Title: Akr1e2 (1,5-anhydro-D-fructose reductase), Rattus norvegicus

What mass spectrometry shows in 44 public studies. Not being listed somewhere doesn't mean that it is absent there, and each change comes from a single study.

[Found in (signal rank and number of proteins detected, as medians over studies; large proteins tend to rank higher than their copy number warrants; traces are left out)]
kidney; #220 of 5100 (5 studies, 49 to 1700)
NR8383 cells; #400 of 6000 (1 study)
spermatids; #410 of 4200 (1 study)
spermatocytes; #480 of 4300 (1 study)
testis; #420 of 2900 (3 studies, 210 to 500)
INS-1E cells; #810 of 10000 (1 study)
urine; #370 of 1900 (1 study)
skeletal muscle; #700 of 3400 (1 study)
lung; #920 of 5100 (3 studies, 550 to 4400)
liver; #910 of 3300 (12 studies, middle half 650 to 1100)
cerebellar white matter; #1300 of 4900 (1 study)
spleen; #980 of 2600 (1 study)
brain; #1000 of 2800 (3 studies, 560 to 1200)
primary hepatocytes; #960 of 2200 (1 study)
atrial cardiomyocytes; #1500 of 4400 (1 study)
INS-1 cells; #1600 of 5000 (1 study)
Sertoli cells; #1500 of 4400 (1 study)
ovary; #1400 of 2400 (1 study)
kidney tubules; #2200 of 5900 (1 study)
cerebellum molecular layer; #2100 of 5100 (1 study)
spinal cord; #2200 of 5500 (4 studies, 330 to 4200)
frontal cortex; #2100 of 4800 (1 study)
left ventricle; #2400 of 5400 (1 study)
right ventricle; #2600 of 5300 (1 study)
glomerulus; #2900 of 6200 (1 study)
heart; #2800 of 5500 (4 studies, 2100 to 4100)
lateral septum; #2300 of 3800 (1 study)
hippocampus; #3200 of 6800 (4 studies, 670 to 4300)
heart left ventricle; #2200 of 3300 (1 study)
right atrium; #3000 of 5700 (1 study)
heart primordium; #3600 of 7200 (1 study)
trigeminal ganglion; #3100 of 4800 (1 study)
left atrium; #3300 of 5600 (1 study)
primitive heart tube; #3900 of 7100 (1 study)
neurointermediate lobe of pituitary; #4000 of 7400 (2 studies, 3100 to 4900)

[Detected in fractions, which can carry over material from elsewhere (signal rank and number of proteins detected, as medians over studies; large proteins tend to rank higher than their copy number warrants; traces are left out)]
INS-1E cells, cytoplasm; #360 of 6800 (1 study)

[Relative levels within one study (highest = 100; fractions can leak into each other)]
left ventricle 100, right ventricle 85, right atrium 54, left atrium 40
kidney 100, liver 85, testis 45, brain 19, down to heart 4
kidney 100, testis 51, lung 19, skeletal muscle 16
angiotumoroids 100, microvascular fragment spheroids 42, tumor cell spheroids 28
fractions of INS-1E cells: cytoplasm 100, whole 28, membranes 1, nucleus 1

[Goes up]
angiotumoroids of primary rat breast tumor cells co-cultured with adipose-derived microvascular fragments in low-attachment culture vs spheroids of primary rat breast tumor cells grown in low-attachment culture; angiotumoroid (tumor cells plus microvascular fragments) vs tumor cell spheroid: 3.3x (n=4)
angiotumoroids of primary rat breast tumor cells co-cultured with adipose-derived microvascular fragments in low-attachment culture vs spheroids of rat adipose-derived microvascular fragments grown in low-attachment culture; angiotumoroid (tumor cells plus microvascular fragments) vs microvascular fragment spheroid: 2.3x (n=4)

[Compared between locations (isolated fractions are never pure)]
Rattus norvegicus INS-1E cells; cytoplasm vs total lysate: 2.5x higher (n=3)
Rattus norvegicus INS-1E cells; membrane fraction vs total lysate: 31x lower (n=3)
Rattus norvegicus INS-1E cells; nucleus vs total lysate: 33x lower (n=3)
Rattus norvegicus; kidney vs lung: 6.6x higher (n=8, technical repeats)
heart tissue of rats; left atrium vs left ventricle: 2.2x lower (n=3)
Rattus norvegicus; liver vs brain: 4.2x higher (n=8, technical repeats)
Rattus norvegicus; lung vs kidney: 5.7x lower (n=4)
Rattus norvegicus; skeletal muscle vs liver, both fresh frozen: 23x lower (n=4)
Rattus norvegicus; skeletal muscle vs heart: 2.1x higher (n=8, technical repeats)
Rattus norvegicus; leg muscle vs kidney: 5.7x lower (n=4)
Rattus norvegicus; testis vs liver, both fresh frozen: 1.8x lower (n=4)
Rattus norvegicus; testis vs kidney: 1.9x lower (n=4)